**Tmem11 Transmembrane protein 11, mitochondrial, Mus musculus (entries 1 to 151 of 303)**

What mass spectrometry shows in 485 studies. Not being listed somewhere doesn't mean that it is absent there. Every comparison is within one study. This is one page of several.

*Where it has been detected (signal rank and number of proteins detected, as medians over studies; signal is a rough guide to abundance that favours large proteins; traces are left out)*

  spinal cord stem cell cultures [#540 of 7700 (1 study)]
  orthotopic ovarian tumor [#250 of 930 (1 study)]
  adipose tissue [#930 of 6500 (1 study)]
  liver-recruited macrophages [#830 of 4600 (1 study)]
  left ventricle [#970 of 4800 (5 studies, 840 to 3100)]
  kidney tubules [#1100 of 6100 (2 studies, 670 to 1500)]
  soleus muscle [#1000 of 4800 (5 studies, 580 to 1300)]
  small intestine epithelium [#1000 of 4200 (2 studies, 950 to 1100)]
  brown adipose tissue [#1100 of 4500 (10 studies, middle half 850 to 1200)]
  hypothalamus [#1300 of 6000 (5 studies, 1100 to 3500)]
  gastrocnemius muscle [#920 of 3100 (6 studies, 600 to 1300)]
  tibialis anterior muscle [#820 of 2400 (2 studies, 770 to 860)]
  extensor digitorum longus muscle [#980 of 3400 (2 studies)]
  right ventricle [#1200 of 4900 (3 studies, 800 to 2200)]
  skeletal muscle fibers [#780 of 1800 (1 study)]
  small cell lung cancer cells [#1400 of 5700 (1 study)]
  subcutaneous adipose tissue [#1800 of 8700 (1 study)]
  skeletal muscle [#1200 of 3700 (10 studies, middle half 990 to 1300)]
  naive CD4+ T cells [#1300 of 4200 (2 studies, 1000 to 1600)]
  splenic red pulp macrophages [#1600 of 6400 (1 study)]
  primary neurons [#2000 of 9200 (1 study)]
  MEF cells [#1500 of 5100 (1 study)]
  hippocampal neurons [#1900 of 7300 (2 studies, 1300 to 2400)]
  hematopoietic progenitor cells [#1800 of 6600 (1 study)]
  superior mesenteric artery [#1100 of 2400 (1 study)]
  quadriceps muscle [#1400 of 4200 (2 studies, 890 to 2000)]
  visceral adipose tissue [#2100 of 8700 (1 study)]
  MII oocytes [#1600 of 5200 (2 studies, 1200 to 2100)]
  intestinal epithelial cells [#2000 of 7300 (1 study)]
  J774A.1 cells [#1800 of 5900 (1 study)]
  late 1-cell embryo [#1700 of 5200 (2 studies, 1200 to 2100)]
  C2C12 cells [#1800 of 6100 (2 studies, 1400 to 2200)]
  Hepa 1-6 cells [#1800 of 6100 (2 studies, 1500 to 2100)]
  pancreas [#2000 of 7400 (2 studies)]
  pancreatic cancer organoids [#1700 of 5100 (1 study)]
  C2C12 myotubes [#1400 of 3800 (3 studies, 400 to 1800)]
  left atrium [#1700 of 5300 (2 studies, 970 to 2500)]
  large intestine [#2000 of 7300 (1 study)]
  pancreatic islets [#2000 of 7200 (4 studies, 1200 to 3600)]
  late 2-cell embryo [#1700 of 5200 (2 studies, 1500 to 2000)]
  thymus [#2100 of 7800 (3 studies, 1800 to 2800)]
  right atrium [#1800 of 5500 (2 studies, 1100 to 2600)]
  hippocampus [#1700 of 4800 (33 studies, middle half 1400 to 2200)]
  paw skin [#2100 of 6900 (2 studies, 2000 to 2100)]
  cortex [#1800 of 5400 (2 studies, 1700 to 2000)]
  peritoneal macrophages [#2100 of 6800 (1 study)]
  mIMCD-3 cells [#1800 of 5100 (2 studies, 600 to 3000)]
  tenocytes [#2000 of 6200 (1 study)]
  cultured microglia [#2100 of 7000 (1 study)]
  stomach [#2200 of 7700 (3 studies, 1600 to 2800)]
  cerebellum [#2000 of 6000 (7 studies, 740 to 4100)]
  heart [#1600 of 4100 (26 studies, middle half 1200 to 2000)]
  kidney glomerulus [#2400 of 8800 (1 study)]
  triceps brachii muscle [#1200 of 2000 (1 study)]
  thoracic aorta [#2300 of 7900 (1 study)]
  oocytes [#1600 of 3700 (3 studies, 1100 to 2200)]
  gastruloids [#1900 of 5000 (1 study)]
  embryonic fibroblasts [#2100 of 6400 (15 studies, middle half 1800 to 3000)]
  kidney [#1900 of 5100 (22 studies, middle half 1700 to 2700)]
  activated CD4+ T cells [#1800 of 4400 (1 study)]
  hepatocytes [#1900 of 4900 (4 studies, 750 to 2600)]
  Y1 cells [#1600 of 3400 (1 study)]
  gonadal adipose tissue [#2200 of 6400 (1 study)]
  embryonic cerebral cortex [#2200 of 6200 (2 studies, 2100 to 2200)]
  olfactory bulb [#1900 of 4800 (2 studies, 1400 to 2500)]
  brain [#2100 of 5800 (30 studies, middle half 1400 to 3000)]
  cardiac outflow tract [#2200 of 6200 (1 study)]
  gonadal white adipocytes [#2500 of 7600 (1 study)]
  liver [#2100 of 5700 (47 studies, middle half 1800 to 2500)]
  BV-2 cells [#2200 of 6200 (3 studies, 1900 to 2600)]
  marginal zone B cells [#2000 of 4900 (1 study)]
  splenic marginal zone B cells [#2000 of 4900 (1 study)]
  striatum [#2200 of 5700 (7 studies, 1400 to 3400)]
  cortical neurons [#2100 of 5500 (5 studies, 1100 to 2600)]
  cardiomyocytes [#1200 of 1800 (3 studies, 490 to 2600)]
  aorta [#1900 of 4400 (3 studies, 1900 to 2200)]
  blastocyst [#2000 of 4400 (3 studies, 1700 to 2500)]
  subcutaneous white adipose tissue [#2300 of 6100 (3 studies, 2000 to 2500)]
  morula [#1900 of 4300 (2 studies, 1800 to 2100)]
  colon [#2700 of 8200 (4 studies, 1300 to 3000)]
  heart left ventricle [#2000 of 4600 (4 studies, 720 to 2400)]
  cortical thymic epithelial cells [#1600 of 2900 (1 study)]
  IMG microglial cells [#2600 of 7700 (2 studies, 2500 to 2800)]
  pancreatic cancer cells [#2500 of 7100 (1 study)]
  dentate gyrus [#2100 of 4700 (1 study)]
  brainstem [#1800 of 3300 (1 study)]
  microglia [#2400 of 6000 (9 studies, middle half 1500 to 2500)]
  kidney medullary cells [#2000 of 4200 (1 study)]
  testis [#2900 of 8400 (3 studies, 1600 to 7300)]
  muscle [#1800 of 3500 (2 studies, 1700 to 2000)]
  LM3 cells [#2400 of 5800 (1 study)]
  alveolar type 2 cells [#1900 of 3700 (1 study)]
  spinal cord [#1800 of 3300 (3 studies, 1300 to 2000)]
  gastric epithelial cells [#2100 of 4400 (1 study)]
  spinal cord macrophages [#2900 of 8400 (1 study)]
  primary hepatocytes [#2200 of 4900 (2 studies, 1600 to 2900)]
  brain endothelial cells [#2200 of 4900 (4 studies, 2000 to 2400)]
  alveolar macrophages [#2000 of 4000 (1 study)]
  dorsal root ganglion [#3000 of 8800 (2 studies, 2900 to 3100)]
  neural stem cells [#2000 of 4000 (3 studies, 1400 to 2200)]
  corpus callosum [#2300 of 5100 (2 studies)]
  spinal cord neural stem cells [#2400 of 5400 (1 study)]
  cortical cultures [#2100 of 4200 (1 study)]
  epididymal white adipose tissue [#2700 of 6700 (2 studies, 2400 to 3000)]
  Neuro-2a cells [#2800 of 7200 (2 studies, 2400 to 3200)]
  heart infarct border zone [#1800 of 2900 (1 study)]
  neural retina [#2600 of 6200 (2 studies, 2400 to 2800)]
  circle of Willis [#2100 of 4000 (1 study)]
  Paneth cells (Mus musculus with Salmonella enterica) [#2200 of 4600 (1 study)]
  AML12 cells [#2500 of 5800 (2 studies, 2500 to 2600)]
  lens fiber cells [#1600 of 2300 (1 study)]
  Paneth cells [#2200 of 4600 (1 study)]
  ovary [#2800 of 6900 (2 studies, 2100 to 3500)]
  CD4+ T cells [#2800 of 7100 (7 studies, 2300 to 3800)]
  rectus femoris muscle [#1700 of 2700 (1 study)]
  cerebral cortex [#2500 of 5600 (12 studies, middle half 2000 to 3300)]
  glomeruli [#3300 of 9700 (1 study)]
  intestinal organoids [#2500 of 5300 (2 studies, 2200 to 2700)]
  reprogrammed hepatocytes [#2100 of 3800 (1 study)]
  small intestine [#2800 of 6900 (1 study)]
  NIH-3T3 cells [#2600 of 5800 (4 studies, 2100 to 3200)]
  somites [#3000 of 7500 (1 study)]
  immortalized bone marrow-derived macrophages [#2600 of 5700 (2 studies, 2100 to 3100)]
  embryo [#2600 of 5400 (2 studies, 1600 to 3600)]
  retina [#2600 of 5400 (6 studies, 1300 to 3200)]
  cortico-hippocampal neurons [#2200 of 3800 (1 study)]
  GT1-7 cells [#2100 of 3700 (1 study)]
  mesangial cells [#2100 of 3500 (1 study)]
  muscle stem cells [#2700 of 5900 (2 studies, 1900 to 3400)]
  prefrontal cortex [#2500 of 5100 (3 studies, 1600 to 2600)]
  lung [#2900 of 6600 (10 studies, middle half 2400 to 3700)]
  forebrain excitatory neurons [#2400 of 4700 (1 study)]
  colon epithelial cells [#2400 of 4700 (4 studies, 1800 to 5100)]
  pancreatic epithelial cells [#2600 of 5400 (1 study)]
  pluripotent stem cells [#3000 of 7000 (1 study)]
  embryonic stem cells [#2600 of 5200 (16 studies, middle half 1900 to 3200)]
  bone marrow-derived macrophages [#2800 of 6300 (5 studies, 2200 to 4700)]
  ventral tegmental area [#2000 of 3200 (1 study)]
  cancer-associated fibroblasts [#2700 of 5500 (1 study)]
  dentate gyrus granule cell layer [#2200 of 3700 (1 study)]
  spleen [#3100 of 7000 (8 studies, middle half 1900 to 3600)]
  osteoclasts [#2200 of 3400 (1 study)]
  primary myoblasts [#2600 of 5000 (2 studies, 2200 to 3100)]
  thalamus [#3500 of 8800 (1 study)]
  anterior presomitic mesoderm [#3200 of 7500 (1 study)]
  submandibular gland [#2300 of 3900 (1 study)]
  cecum [#2400 of 4200 (1 study)]
  spermatogonia [#2900 of 5900 (2 studies, 2400 to 3300)]
  RAW264.7 cells [#2700 of 5300 (3 studies, 2000 to 3300)]
  T cells [#3100 of 6800 (2 studies, 2900 to 3300)]
  sciatic nerve [#3200 of 7000 (3 studies, 3100 to 3500)]